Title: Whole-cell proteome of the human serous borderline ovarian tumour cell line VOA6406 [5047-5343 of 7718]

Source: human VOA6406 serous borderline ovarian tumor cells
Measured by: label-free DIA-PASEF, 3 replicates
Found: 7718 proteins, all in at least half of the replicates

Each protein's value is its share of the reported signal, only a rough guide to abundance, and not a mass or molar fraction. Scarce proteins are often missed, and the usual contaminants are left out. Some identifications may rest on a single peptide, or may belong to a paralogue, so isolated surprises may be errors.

PPP1R37 (Protein phosphatase 1 regulatory subunit 37): 20 ppm; NTM (Neurotrimin): 20 ppm; SFSWAP (Splicing factor, suppressor of white-apricot homolog): 20 ppm; PARG (Poly(ADP-ribose) glycohydrolase): 20 ppm; VPS72 (Vacuolar protein sorting-associated protein 72 homolog): 20 ppm; UBR3 (E3 ubiquitin-protein ligase UBR3): 20 ppm; ATE1 (Arginyl-tRNA--protein transferase 1): 20 ppm; CXorf38 (Uncharacterized protein CXorf38): 20 ppm; ARL14EP (ARL14 effector protein): 20 ppm; JAM3 (Junctional adhesion molecule C): 20 ppm; IFT74 (Intraflagellar transport protein 74 homolog): 20 ppm; BACH1 (Transcription regulator protein BACH1): 20 ppm; SMPD2 (Sphingomyelin phosphodiesterase 2): 20 ppm; CASC3 (Protein CASC3): 20 ppm; ANAPC10 (Anaphase-promoting complex subunit 10): 20 ppm; KHDC4 (KH homology domain-containing protein 4): 20 ppm; MED20 (Mediator of RNA polymerase II transcription subunit 20): 20 ppm; TAPT1 (Transmembrane anterior posterior transformation protein 1 homolog): 20 ppm; EEF2K (Eukaryotic elongation factor 2 kinase): 20 ppm; DIAPH2 (Protein diaphanous homolog 2): 20 ppm; MTG1 (Mitochondrial ribosome-associated GTPase 1): 20 ppm; MTA3 (Metastasis-associated protein MTA3): 20 ppm; UBR2 (E3 ubiquitin-protein ligase UBR2): 20 ppm; PLEKHA3 (Pleckstrin homology domain-containing family A member 3): 20 ppm; VPS51 (Vacuolar protein sorting-associated protein 51 homolog): 20 ppm.
FAM76B (Protein FAM76B): 20 ppm; TOP3B (DNA topoisomerase 3-beta-1): 20 ppm; ISG20L2 (Interferon-stimulated 20 kDa exonuclease-like 2): 20 ppm; CES3 (Carboxylesterase 3): 20 ppm; TSKU (Tsukushi): 20 ppm; UBE2G2 (Ubiquitin-conjugating enzyme E2 G2): 20 ppm; DNAJB4 (DnaJ homolog subfamily B member 4): 20 ppm; PHF5A (PHD finger-like domain-containing protein 5A): 20 ppm; MOCS2 (Molybdopterin synthase sulfur carrier subunit): 20 ppm; NUF2 (Kinetochore protein Nuf2): 20 ppm; RRAGA (Ras-related GTP-binding protein A): 20 ppm; ARHGEF40 (Rho guanine nucleotide exchange factor 40): 20 ppm; RBMX2 (RNA-binding motif protein, X-linked 2): 20 ppm; SIRT6 (NAD-dependent protein deacylase sirtuin-6): 20 ppm; PLEKHG3 (Pleckstrin homology domain-containing family G member 3): 20 ppm; NGRN (Neugrin): 20 ppm; SMPD1 (Sphingomyelin phosphodiesterase): 20 ppm; ARID2 (AT-rich interactive domain-containing protein 2): 20 ppm; RWDD4 (RWD domain-containing protein 4): 20 ppm; STARD7 (StAR-related lipid transfer protein 7, mitochondrial): 20 ppm; TMEM177 (Transmembrane protein 177): 20 ppm; CDKN1A (Cyclin-dependent kinase inhibitor 1): 20 ppm; EMC10 (ER membrane protein complex subunit 10): 20 ppm; WIPI2 (WD repeat domain phosphoinositide-interacting protein 2): 20 ppm; AMPD3 (AMP deaminase 3): 20 ppm.
ATG2A (Autophagy-related protein 2 homolog A): 20 ppm; SLC35E1 (Solute carrier family 35 member E1): 20 ppm; RING1 (E3 ubiquitin-protein ligase RING1): 20 ppm; AKAP10 (A-kinase anchor protein 10, mitochondrial): 20 ppm; SIL1 (Nucleotide exchange factor SIL1): 20 ppm; DTWD1 (tRNA-uridine aminocarboxypropyltransferase 1): 20 ppm; CRCP (DNA-directed RNA polymerase III subunit RPC9): 20 ppm; STK3 (Serine/threonine-protein kinase 3): 20 ppm; SHANK2 (SH3 and multiple ankyrin repeat domains protein 2): 20 ppm; CRIPT (Cysteine-rich PDZ-binding protein): 20 ppm; STK33 (Serine/threonine-protein kinase 33): 20 ppm; TMED1 (Transmembrane emp24 domain-containing protein 1): 20 ppm; DESI2 (Deubiquitinase DESI2): 20 ppm; TCTN3 (Tectonic-3): 20 ppm; EPHB4 (Ephrin type-B receptor 4): 20 ppm; SH3BP1 (SH3 domain-binding protein 1): 20 ppm; AKT1 (RAC-alpha serine/threonine-protein kinase): 20 ppm; PCDH1 (Protocadherin-1): 20 ppm; CSNK1G1 (Casein kinase I isoform gamma-1): 20 ppm; PAXBP1 (PAX3- and PAX7-binding protein 1): 20 ppm; RTL8C (Retrotransposon Gag-like protein 8C): 20 ppm; R3HDM1 (R3H domain-containing protein 1): 20 ppm; TUSC3 (Dolichyl-diphosphooligosaccharide--protein glycosyltransferase subunit TUSC3): 20 ppm; CCNA2 (Cyclin-A2): 20 ppm; LIMD2 (LIM domain-containing protein 2): 20 ppm.
CIC (Protein capicua homolog): 20 ppm; GPSM1 (G-protein-signaling modulator 1): 20 ppm; CIR1 (Corepressor interacting with RBPJ 1): 20 ppm; CTDSPL2 (CTD small phosphatase-like protein 2): 20 ppm; PEX1 (Peroxisomal ATPase PEX1): 20 ppm; ATRX (Transcriptional regulator ATRX): 20 ppm; EFNB1 (Ephrin-B1): 20 ppm; EFCAB14 (EF-hand calcium-binding domain-containing protein 14): 20 ppm; REXO4 (RNA exonuclease 4): 20 ppm; SPC25 (Kinetochore protein Spc25): 20 ppm; TIPIN (TIMELESS-interacting protein): 20 ppm; PSMG3 (Proteasome assembly chaperone 3): 20 ppm; FAS (Tumor necrosis factor receptor superfamily member 6): 20 ppm; CELSR2 (Cadherin EGF LAG seven-pass G-type receptor 2): 20 ppm; RFX5 (DNA-binding protein RFX5): 20 ppm; IRAK4 (Interleukin-1 receptor-associated kinase 4): 20 ppm; ALOX5 (Polyunsaturated fatty acid 5-lipoxygenase): 20 ppm; PFKFB2 (6-phosphofructo-2-kinase/fructose-2,6-bisphosphatase 2): 20 ppm; CUEDC1 (CUE domain-containing protein 1): 20 ppm; PPP2R5B (Serine/threonine-protein phosphatase 2A 56 kDa regulatory subunit beta isoform): 20 ppm; USP48 (Ubiquitin carboxyl-terminal hydrolase 48): 19 ppm; SAMD9 (Sterile alpha motif domain-containing protein 9): 19 ppm; PRKD2 (Serine/threonine-protein kinase D2): 19 ppm; PTPMT1 (Phosphatidylglycerophosphatase and protein-tyrosine phosphatase 1): 19 ppm; SDHAF4 (Succinate dehydrogenase assembly factor 4, mitochondrial): 19 ppm.
CCND1 (G1/S-specific cyclin-D1): 19 ppm; TUT4 (Terminal uridylyltransferase 4): 19 ppm; QSOX2 (Sulfhydryl oxidase 2): 19 ppm; PRKAB1 (5'-AMP-activated protein kinase subunit beta-1): 19 ppm; PLEK2 (Pleckstrin-2): 19 ppm; FBXO7 (F-box only protein 7): 19 ppm; BOLA1 (BolA-like protein 1): 19 ppm; LTBR (Tumor necrosis factor receptor superfamily member 3): 19 ppm; THADA (tRNA (32-2'-O)-methyltransferase regulator THADA): 19 ppm; SLC20A1 (Sodium-dependent phosphate transporter 1): 19 ppm; DSCC1 (Sister chromatid cohesion protein DCC1): 19 ppm; SIRT1 (NAD-dependent protein deacetylase sirtuin-1): 19 ppm; S100A14 (Protein S100-A14): 19 ppm, detected in 2 of 3; RPP38 (Ribonuclease P protein subunit p38): 19 ppm; C2orf69 (Mitochondrial protein C2orf69): 19 ppm; FARP2 (Isoform of O94887, FERM, ARHGEF and pleckstrin domain-containing protein 2): 19 ppm; MMP1 (Interstitial collagenase): 19 ppm; DHX32 (Putative pre-mRNA-splicing factor ATP-dependent RNA helicase DHX32): 19 ppm; COL13A1 (Collagen alpha-1(XIII) chain): 19 ppm; ATXN3 (Ataxin-3): 19 ppm; USP3 (Ubiquitin carboxyl-terminal hydrolase 3): 19 ppm; COQ9 (Ubiquinone biosynthesis protein COQ9, mitochondrial): 19 ppm; SOS1 (Son of sevenless homolog 1): 19 ppm; SMN1 (Survival motor neuron protein): 19 ppm; RREB1 (Ras-responsive element-binding protein 1): 19 ppm.
C8orf82 (UPF0598 protein C8orf82): 19 ppm; ATG13 (Autophagy-related protein 13): 19 ppm; XYLB (Xylulose kinase): 19 ppm; MIF4GD (MIF4G domain-containing protein): 19 ppm; TMEM263 (Transmembrane protein 263): 19 ppm; CBS (Cystathionine beta-synthase): 19 ppm; TDRKH (Tudor and KH domain-containing protein): 19 ppm; CETN2 (Centrin-2): 19 ppm; CDH5 (Cadherin-5): 19 ppm; HDAC6 (Protein deacetylase HDAC6): 19 ppm; TAP1 (Antigen peptide transporter 1): 19 ppm; SLC38A10 (Solute carrier family 38 member 10): 19 ppm; PIMREG (Protein PIMREG): 19 ppm; HSPB8 (Heat shock protein beta-8): 19 ppm; POTEF (POTE ankyrin domain family member F): 19 ppm; SELENOT (Thioredoxin reductase-like selenoprotein T): 19 ppm; CXXC1 (CXXC-type zinc finger protein 1): 19 ppm; WARS2 (Tryptophan--tRNA ligase, mitochondrial): 19 ppm; ZNF280C (Zinc finger protein 280C): 19 ppm; CEBPD (CCAAT/enhancer-binding protein delta): 19 ppm; LPCAT3 (Lysophospholipid acyltransferase 5): 19 ppm; LRRC1 (Leucine-rich repeat-containing protein 1): 19 ppm; ALAD (Delta-aminolevulinic acid dehydratase): 19 ppm; CRBN (Protein cereblon): 19 ppm; GAL3ST2 (Galactose-3-O-sulfotransferase 2): 19 ppm, detected in 2 of 3.
NCAPH2 (Condensin-2 complex subunit H2): 19 ppm; CANT1 (Soluble calcium-activated nucleotidase 1): 19 ppm; ATP5PF (ATP synthase peripheral stalk subunit F6, mitochondrial): 19 ppm; HMGCS1 (Hydroxymethylglutaryl-CoA synthase, cytoplasmic): 19 ppm; CNNM3 (Metal transporter CNNM3): 19 ppm; UTP23 (rRNA-processing protein UTP23 homolog): 19 ppm; ACTA1 (Actin, alpha skeletal muscle): 19 ppm; NME6 (Nucleoside diphosphate kinase 6): 19 ppm; TMEM38B (Trimeric intracellular cation channel type B): 19 ppm; RP9 (Retinitis pigmentosa 9 protein): 19 ppm; MON1B (Vacuolar fusion protein MON1 homolog B): 19 ppm; ATP5F1E/ATP5F1EP2 (ATP synthase F(1) complex subunit epsilon, mitochondrial): 19 ppm; RFX2 (DNA-binding protein RFX2): 19 ppm; MGAT1 (Alpha-1,3-mannosyl-glycoprotein 2-beta-N-acetylglucosaminyltransferase): 19 ppm; EMC9 (ER membrane protein complex subunit 9): 19 ppm; ZNF384 (Zinc finger protein 384): 19 ppm; NR2C2AP (Nuclear receptor 2C2-associated protein): 19 ppm; KIAA1210 (Acrosomal protein KIAA1210): 19 ppm; PAFAH1B2 (Platelet-activating factor acetylhydrolase IB subunit alpha2): 19 ppm; MRPL55 (Large ribosomal subunit protein mL55): 19 ppm; CCDC32 (Coiled-coil domain-containing protein 32): 19 ppm; CRYZL1 (Quinone oxidoreductase-like protein 1): 19 ppm; AURKA (Aurora kinase A): 19 ppm; CAAP1 (Caspase activity and apoptosis inhibitor 1): 19 ppm; FLI1 (Friend leukemia integration 1 transcription factor): 19 ppm.
OGDHL (2-oxoglutarate dehydrogenase-like, mitochondrial): 19 ppm; IFT88 (Intraflagellar transport protein 88 homolog): 19 ppm; UHRF2 (E3 ubiquitin-protein ligase UHRF2): 19 ppm; MEAK7 (MTOR-associated protein MEAK7): 19 ppm; PLAT (Tissue-type plasminogen activator): 19 ppm; ARHGEF17 (Rho guanine nucleotide exchange factor 17): 19 ppm; LONRF2 (LON peptidase N-terminal domain and RING finger protein 2): 19 ppm; NCOA2 (Nuclear receptor coactivator 2): 18 ppm; PLOD2 (Procollagen-lysine,2-oxoglutarate 5-dioxygenase 2): 18 ppm; ZNF414 (Zinc finger protein 414): 18 ppm; PDK3 ([Pyruvate dehydrogenase (acetyl-transferring)] kinase isozyme 3, mitochondrial): 18 ppm; RSRC1 (Serine/Arginine-related protein 53): 18 ppm; STS (Steryl-sulfatase): 18 ppm; TXN2 (Thioredoxin, mitochondrial): 18 ppm; ARRB2 (Beta-arrestin-2): 18 ppm; SLU7 (Pre-mRNA-splicing factor SLU7): 18 ppm; NEPRO (Nucleolus and neural progenitor protein): 18 ppm; NT5C3A (Cytosolic 5'-nucleotidase 3A): 18 ppm; FOXK2 (Forkhead box protein K2): 18 ppm; ZNF217 (Zinc finger protein 217): 18 ppm; MTRR (Methionine synthase reductase): 18 ppm; ALKBH3 (Alpha-ketoglutarate-dependent dioxygenase alkB homolog 3): 18 ppm; PIGK (GPI-anchor transamidase): 18 ppm; DOK1 (Docking protein 1): 18 ppm; MAPK7 (Mitogen-activated protein kinase 7): 18 ppm.
FHIP2A (FHF complex subunit HOOK interacting protein 2A): 18 ppm; GLA (Alpha-galactosidase A): 18 ppm; TFE3 (Transcription factor E3): 18 ppm; SFXN4 (Sideroflexin-4): 18 ppm; UPF2 (Regulator of nonsense transcripts 2): 18 ppm; CTSL (Procathepsin L): 18 ppm; BRD1 (Bromodomain-containing protein 1): 18 ppm; CHRAC1 (Chromatin accessibility complex protein 1): 18 ppm; TRMT11 (tRNA (guanine(10)-N(2))-methyltransferase TRMT11): 18 ppm; INAVA (Innate immunity activator protein): 18 ppm; TTI2 (TELO2-interacting protein 2): 18 ppm; TMEM131 (Transmembrane protein 131): 18 ppm; WAC (WW domain-containing adapter protein with coiled-coil): 18 ppm; AFF4 (AF4/FMR2 family member 4): 18 ppm; RETREG3 (Reticulophagy regulator 3): 18 ppm; MTR (Methionine synthase): 18 ppm; HUS1 (Checkpoint protein HUS1): 18 ppm; CST3 (Cystatin-C): 18 ppm; GLE1 (mRNA export factor GLE1): 18 ppm; FZD2 (Frizzled-2): 18 ppm; DENND4C (DENN domain-containing protein 4C): 18 ppm; VIPAS39 (Spermatogenesis-defective protein 39 homolog): 18 ppm; CPNE2 (Copine-2): 18 ppm; RAB43 (Ras-related protein Rab-43): 18 ppm; RABGGTB (Geranylgeranyl transferase type-2 subunit beta): 18 ppm.
GPRASP2 (G-protein coupled receptor-associated sorting protein 2): 18 ppm; ANKRD52 (Serine/threonine-protein phosphatase 6 regulatory ankyrin repeat subunit C): 18 ppm; PYGO2 (Pygopus homolog 2): 18 ppm; BTBD10 (BTB/POZ domain-containing protein 10): 18 ppm; GMIP (GEM-interacting protein): 18 ppm; OSBPL5 (Oxysterol-binding protein-related protein 5): 18 ppm; VPS50 (Syndetin): 18 ppm; DENND2B (DENN domain-containing protein 2B): 18 ppm; PIGT (GPI-anchor transamidase component PIGT): 18 ppm; OSBPL11 (Oxysterol-binding protein-related protein 11): 18 ppm; TNRC6A (Trinucleotide repeat-containing gene 6A protein): 18 ppm; PPIL1 (Peptidyl-prolyl cis-trans isomerase-like 1): 18 ppm; RIPK1 (Receptor-interacting serine/threonine-protein kinase 1): 18 ppm; USP13 (Ubiquitin carboxyl-terminal hydrolase 13): 18 ppm; PSEN1 (Presenilin-1): 18 ppm; ACOX3 (Peroxisomal acyl-coenzyme A oxidase 3): 18 ppm; ZSCAN18 (Zinc finger and SCAN domain-containing protein 18): 18 ppm; NOSTRIN (Nostrin): 18 ppm; ZNG1A (Zinc-regulated GTPase metalloprotein activator 1A): 18 ppm; CLGN (Calmegin): 18 ppm; FCF1 (rRNA-processing protein FCF1 homolog): 18 ppm; FOSL2 (Fos-related antigen 2): 18 ppm; ANKRD13A (Ankyrin repeat domain-containing protein 13A): 18 ppm; MYCBP2 (E3 ubiquitin-protein ligase MYCBP2): 18 ppm; MED11 (Mediator of RNA polymerase II transcription subunit 11): 18 ppm.
OFD1 (Centriole and centriolar satellite protein OFD1): 18 ppm; CHKB (Choline/ethanolamine kinase): 18 ppm; LDHAL6A (L-lactate dehydrogenase A-like 6A): 18 ppm; SKP2 (S-phase kinase-associated protein 2): 18 ppm; ESRP1 (Epithelial splicing regulatory protein 1): 18 ppm; MED15 (Mediator of RNA polymerase II transcription subunit 15): 18 ppm; CCNB2 (G2/mitotic-specific cyclin-B2): 18 ppm; RASAL1 (RasGAP-activating-like protein 1): 18 ppm; IFIT2 (Interferon-induced protein with tetratricopeptide repeats 2): 18 ppm; TTC13 (Tetratricopeptide repeat protein 13): 18 ppm; FCHSD2 (F-BAR and double SH3 domains protein 2): 18 ppm; MTMR9 (Myotubularin-related protein 9): 18 ppm; TRIM27 (Zinc finger protein RFP): 18 ppm; DCAF8 (DDB1- and CUL4-associated factor 8): 18 ppm; NIPSNAP3A (Protein NipSnap homolog 3A): 18 ppm; DIP2A (Disco-interacting protein 2 homolog A): 18 ppm; ACAD11 (Acyl-CoA dehydrogenase family member 11): 18 ppm; ANKS1A (Ankyrin repeat and SAM domain-containing protein 1A): 18 ppm; MINK1 (Misshapen-like kinase 1): 18 ppm; KIF26B (Kinesin-like protein KIF26B): 18 ppm; TBXAS1 (Thromboxane-A synthase): 18 ppm; PDCD2 (Programmed cell death protein 2): 18 ppm; TUT1 (Speckle targeted PIP5K1A-regulated poly(A) polymerase): 18 ppm; ZNF730 (Putative zinc finger protein 730): 18 ppm; RIOK2 (Serine/threonine-protein kinase RIO2): 18 ppm.
IRF6 (Interferon regulatory factor 6): 18 ppm; TTC17 (Tetratricopeptide repeat protein 17): 17 ppm; CDK12 (Cyclin-dependent kinase 12): 17 ppm; KIF7 (Kinesin-like protein KIF7): 17 ppm; PIKFYVE (1-phosphatidylinositol 3-phosphate 5-kinase): 17 ppm; CCDC33 (Coiled-coil domain-containing protein 33): 17 ppm, detected in 2 of 3; RABEP1 (Rab GTPase-binding effector protein 1): 17 ppm; OS9 (Protein OS-9): 17 ppm; DHRS3 (Short-chain dehydrogenase/reductase 3): 17 ppm; CLCN7 (H(+)/Cl(-) exchange transporter 7): 17 ppm; C5orf24 (UPF0461 protein C5orf24): 17 ppm; P3H4 (Endoplasmic reticulum protein SC65): 17 ppm; BECN1 (Beclin-1): 17 ppm; MRPS16 (Small ribosomal subunit protein bS16m): 17 ppm; ARB2A (Cotranscriptional regulator ARB2A): 17 ppm; GBP1 (Guanylate-binding protein 1): 17 ppm; ATP13A3 (Polyamine-transporting ATPase 13A3): 17 ppm; MT-ATP6 (ATP synthase F(0) complex subunit a): 17 ppm; DESI1 (Desumoylating isopeptidase 1): 17 ppm; PRMT7 (Protein arginine N-methyltransferase 7): 17 ppm; RDH10 (Retinol dehydrogenase 10): 17 ppm; PKNOX1 (Homeobox protein PKNOX1): 17 ppm.